ADD1 – Adducin 1, Macaca fascicularis

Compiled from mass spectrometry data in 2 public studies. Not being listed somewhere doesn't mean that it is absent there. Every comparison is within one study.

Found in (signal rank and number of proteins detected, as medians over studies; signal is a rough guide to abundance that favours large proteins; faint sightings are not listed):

  cerebral cortex	#130 of 5300 (1 study)
  spinal cord	#180 of 5200 (1 study)

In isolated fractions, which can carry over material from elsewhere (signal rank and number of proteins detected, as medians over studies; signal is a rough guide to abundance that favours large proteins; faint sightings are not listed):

  cerebral cortex, synaptosomes	#190 of 7900 (1 study)